Mycolicibacterium smegmatis MSMEG_5275, Permease of the major facilitator superfamily protein

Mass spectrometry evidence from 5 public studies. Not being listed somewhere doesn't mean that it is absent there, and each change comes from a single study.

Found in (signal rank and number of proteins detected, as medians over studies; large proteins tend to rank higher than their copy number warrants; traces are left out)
- cultured cells [#990 of 3200 (4 studies, 270 to 2700)]

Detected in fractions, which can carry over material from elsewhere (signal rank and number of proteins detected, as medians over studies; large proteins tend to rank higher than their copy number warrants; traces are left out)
- cultured cells, ribosomes [#520 of 3100 (1 study)]

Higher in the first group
- heat shock 45 °C for 3 h vs 37 °C, wild type, in Mycolicibacterium smegmatis MC2 155 cultures grown in 7H9 medium: 8.7x (n=3)